**Metabolites detected in mid small intestine luminal contents of control C57BL/6 mice (negative-mode LC-MS)**

Luminal contents were taken from the middle segment of the small intestine of C57BL/6 mice that drank plain water for 24 hours, as the untreated arm of a study on how oral amoxicillin alters gut chemistry along the digestive tract. Extracts were profiled by untargeted reversed-phase LC-MS/MS in negative ion mode, which favours acids, conjugates and lipids.

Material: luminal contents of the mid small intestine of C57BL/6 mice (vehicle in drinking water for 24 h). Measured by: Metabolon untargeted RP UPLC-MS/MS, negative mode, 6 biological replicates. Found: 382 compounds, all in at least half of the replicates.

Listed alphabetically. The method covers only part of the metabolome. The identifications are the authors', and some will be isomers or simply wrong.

1,2,3-Benzenetriol sulfate; 1,5-Anhydroglucitol; 1-Methyl-5-imidazolelactic acid; 1-Pentanol sulfate; 10-Hydroxystearic acid; 12,13-DiHOME; 12-Dehydrocholic acid; 13-HODE or 9-HODE; 16-Hydroxypalmitic acid.
18-Methylnonadecanoic acid; 2',3'-Cyclic UMP; 2'-Deoxyuridine; 2'-O-Methyluridine; 2,3-Dihydroxy-5-methylthio-4-pentenoic acid (tentative); 2,4,6-Trihydroxybenzoic acid; 2-Acetamidophenol sulfate; 2-Aminophenol sulfate; 2-Hydroxydecanoic acid.
2-Hydroxymyristic acid; 2-Hydroxyoctanoic acid; 2-Hydroxyoleic acid; 2-Hydroxypalmitic acid; 2-Hydroxysebacic acid; 2-Hydroxystearic acid; 2-Methylcitric acid or Homocitric acid; 2-Oxindole-3-acetic acid; 3'-AMP.
3'-GMP; 3-(3-Amino-3-carboxypropyl)uridine (tentative); 3-(3-Hydroxyphenyl)propionic acid sulfate; 3-(4-Hydroxyphenyl)lactic acid; 3-Acetylphenol sulfate; 3-Dehydrocholic acid; 3-Dehydrodeoxycholic acid; 3-Deoxy-D-manno-octulosonic acid; 3-Hydroxy-2-methylpyridine sulfate.
3-Hydroxyarachidic acid (tentative); 3-Hydroxyhexadecanoic acid; 3-Hydroxyoctanoic acid; 3-Hydroxyoleic acid (tentative); 3-Hydroxypropylmercapturic acid; 3-Hydroxypyridine sulfate; 3-Hydroxysebacic acid; 3-Hydroxystearic acid; 3-Hydroxytetradecanoic acid.
3-Indoleglyoxylic acid; 3-Methyl-2-oxopentanoic acid; 3beta-Hydroxy-5-cholestenoic acid; 4-Acetylcatechol sulfate; 4-Acetylphenol sulfate; 4-Chlorobenzoic acid; 4-Hydroxybenzaldehyde; 4-Hydroxycinnamic acid sulfate; 4-Hydroxyhippuric acid.
4-Hydroxyphenylacetic acid sulfate; 4-Hydroxyphenylpyruvic acid; 4-Methyl-2-oxopentanoic acid; 4-Pyridoxic acid; 4-Vinylcatechol sulfate; 5,6-Dihydrouridine; 5-HEPE; 5-HETE; 5-Hydroxypicolinic acid.
5-Methyluridine; 6-Oxolithocholic acid; 6beta-Hydroxylithocholic acid; 7-Ketodeoxycholic acid; 7-Ketolithocholic acid; 7alpha-Hydroxy-3-oxo-4-cholestenoic acid; 8-Hydroxyoctanoic acid; 9,10-DiHOME; Aconitic acid.
Adenylyl-(3'-5')-cytidine; Adenylyl-(3'-5')-uridine; Adenylyladenosine (tentative); Adenylylguanosine (tentative); Ala-Ile-Ala; alpha-CMBHC glucuronide; alpha-Muricholic acid; Apigenin; Apigenin 7-O-(6-malonylglucoside).
Apigenin glucuronide; Arachidonic acid; Azelaic acid; Benzoic acid; beta-Citrylglutamic acid; Biochanin A; Catechol sulfate; Chenodeoxycholic acid; Chenodeoxycholic acid sulfate.
Cholic acid; Cholic acid sulfate; Chrysoeriol; Citric acid; Coumestrol; Cyclic ADP-ribose; Cyclo(Pro-Arg) (tentative); Cytidine 2',3'-cyclic phosphate; Cytidylyl-(3'-5')-adenosine.
Cytidylyl-(3'-5')-guanosine; Cytidylylcytidine (tentative); Cytidylyluridine (tentative); Daidzein; Daidzein 7-O-glucuronide; Daidzein sulfate; Daidzin; Dehydrolithocholic acid; Deoxycholic acid.
Deoxycholic acid 3-sulfate; Deoxyguanosine; Deoxyinosine; DGMG 16:0 (tentative); DGMG 18:2 (tentative); DHA; Digalactosylglycerol (tentative); Dihydroferulic acid; DIMBOA.
Docosanedioic acid; Dodecanedioic acid; Eicosanedioic acid; Enterolactone sulfate; EPA; Equol glucuronide; Equol sulfate; Erythrose; Ethyl alpha-glucopyranoside.
Ethyl beta-glucopyranoside; FA 10:0; FA 12:0; FA 12:1;DC (tentative); FA 14:1; FA 14:2 (tentative); FA 15:0; FA 16:1;DC (tentative); FA 16:2.
FA 16:3; FA 17:0; FA 17:1; FA 18:3; FA 19:0; FA 19:1; FA 20:0; FA 20:1; FA 20:2.
FA 20:3; FA 22:1; FA 22:2; FA 22:3; FA 22:3 (tentative); FA 22:5; FA 24:6; FA 6:0; FA 7:0.
FA 8:0; FAD; Ferulic acid; Ferulic acid 4-sulfate; Feruloylquinic acid; Ferulylglycine; FMN; Formononetin; gamma-CEHC glucuronide (tentative).
gamma-Glutamyltyrosine; Genistein; Genistein glucuronide (tentative); Genistein sulfate (tentative); Gentisic acid; Glycerol; Glycitein glucuronide (tentative); Glycitein sulfate; Glycochenodeoxycholic acid.
Glycocholic acid; Glycomuricholic acid (tentative); Glycoursodeoxycholic acid; Guanosine; Guanylyl-(3'-5')-adenosine (tentative); Guanylyl-(3'-5')-uridine; Guanylylcytidine; Heptadecanedioic acid; Hexadecanedioic acid.
Hippuric acid; Histidine; Hyocholic acid; Hyodeoxycholic acid; Indole-3-carboxaldehyde; Indole-3-carboxylic acid; Indoleacetic acid; Indoleacetylglycine; Indolelactic acid.
Indolepropionylglycine; Indoxyl sulfate; Isobutyrylglycine; Isoleucylglycine; Isoursodeoxycholic acid sulfate; Isovalerylglycine; Isoxanthohumol; Kynurenic acid; Lactobacillic acid.
Leu-Val-Val; Linoleic acid; Lithocholic acid; LPA 16:0; LPA 18:0; LPA 18:2 (tentative); LPC 20:2 (tentative); LPC 20:3 (tentative); LPC 20:4 (tentative).
LPC 20:5 (tentative); LPC 22:6 (tentative); LPC P-16:0 (tentative); LPE 14:0; LPE 17:0 (tentative); LPE 18:0 (tentative); LPE 18:1; LPE 18:2 (tentative); LPE 18:3 (tentative).
LPE 20:1 (tentative); LPE 20:3 (tentative); LPE 20:4 (tentative); LPE 20:5 (tentative); LPE 22:6 (tentative); LPE P-18:1 (tentative); LPG 16:0 (tentative); LPG 18:0; LPG 18:1 (tentative).
LPG 18:2 (tentative); LPG 18:3 (tentative); LPI 14:0 (tentative); LPI 16:0; LPI 18:0; LPI 18:0 (tentative); LPI 18:1; LPI 18:2 (tentative); LPI 18:3 (tentative).
LPI 20:4 (tentative); LPS 16:0 (tentative); LPS 18:0 (tentative); LPS 18:1; LPS 18:2 (tentative); Malic acid; Mead acid; MG 14:0; MG 15:0.
MG 16:0; MG 16:0;O (tentative); MG 16:1 (tentative); MG 17:0; MG 17:1 (tentative); MG 18:1; MG 18:2; MG 18:3; MG 20:2.
MG 20:2 (tentative); MG 20:3; MG 20:3 (tentative); MG 20:4; MG 20:5 (tentative); MG 22:6; MG 22:6 (tentative); MGMG 16:0 (tentative); MGMG 18:2 (tentative).
Myristic acid; N-Acetyl-3-methylhistidine (tentative); N-Acetyl-beta-glucosaminylamine; N-Acetylaspartic acid; N-Acetylaspartylglutamic acid; N-Acetylisoleucine; N-Acetylkynurenine; N-Acetylleucine; N-Acetylmethionine.
N-Acetylphenylalanine; N-Acetylpyrraline; N-Acetyltaurine; N-Acetylthreonine; N-Acetyltryptophan; N-Acetyltyrosine; N-Acetylvaline; N-Arachidonoyltaurine; N-Butyrylisoleucine.
N-Butyrylleucine; N-delta-Acetylornithine; N-Formylkynurenine; N-Formylmethionine; N-Formylphenylalanine; N-Lactoyl isoleucine; N-Lactoyl leucine; N-Lactoyl tyrosine; N-Lactoylhistidine.
N-Lactoylphenylalanine; N-Lactoylvaline; N-Linolenoyltaurine (tentative); N-Linoleoylglycine; N-Linoleoylserine (tentative); N-Linoleoyltaurine (tentative); N-Myristoyltaurine (tentative); N-Oleoylalanine; N-Oleoylserine.
N-Oleoyltaurine; N-Palmitoleoyltaurine (tentative); N-Palmitoylglycine; N-Palmitoyltaurine; N-Stearoyltaurine; N-Succinyl-phenylalanine; N-Succinylisoleucine; N-Succinylleucine; N2,N6-Diacetyllysine.
N2-Acetyllysine; N6-Acetyllysine; N6-Carbamoylthreonyladenosine; N6-Succinyladenosine; Naringenin; Naringenin 7-glucuronide; Naringenin 7-O-glucoside; Nonadecanoic acid; Octadecanedioic acid.
Octadecenedioic acid; Oleic acid or Vaccenic acid; Oleoyl ethanolamide; Oxalic acid; p-Cresol glucuronide (tentative); p-Cresol sulfate; Palmitic acid; Palmitoleic acid; Pentadecanoic acid.
Phenol glucuronide; Phenol sulfate; Phenylacetylglycine; Phenylacetyltaurine; Pinitol; Pseudouridine; Pyroglutamic acid; Pyroglutamylalanine (tentative); Pyroglutamylvaline.
S-Adenosylhomocysteine; S-Sulfocysteine; Sebacic acid; Sinapic acid; Soyasaponin I; Soyasaponin II; Soyasaponin III; SQMG 18:3 (tentative); Stearic acid.
Stearidonic acid; Sulfate (tentative); Syringic acid; Tartronic acid; Taurochenodeoxycholic acid; Taurochenodeoxycholic acid sulfate; Taurocholenate sulfate (tentative); Taurocholic acid; Taurodeoxycholic acid.
Taurodeoxycholic acid 3-sulfate; Taurohyocholic acid (tentative); Taurohyodeoxycholic acid; Taurolithocholic acid; Taurolithocholic acid 3-sulfate; Tauroursodeoxycholic acid; Tauroursodeoxycholic acid sulfate; Tetradecanedioic acid; Thymidine.
Thymine; TMP; Tyrosine O-sulfate; Tyrosylglycine; Undecanedioic acid; Undecanoic acid; Uridine; Uridylyl-(3'-5')-adenosine; Uridylyl-(3'-5')-guanosine.
Uridylyl-(3'-5')-uridine; Uridylylcytidine (tentative); Ursocholic acid; Ursodeoxycholic acid; Val-Val-Ala; Valerylglycine; Valylglycine; Vanillactic acid; Vanillic alcohol sulfate.
Vanillin; Vanillin sulfate; Vanilloylglycine; Xanthosine.

Both taurine- and glycine-conjugated bile acids appear alongside their unconjugated forms, reflecting bile secreted into the upper gut and partly deconjugated by resident bacteria. Many diet-derived plant compounds are present, including soy isoflavones and their host conjugates (daidzein, genistein, equol glucuronide and sulfate) and soyasaponins from the chow.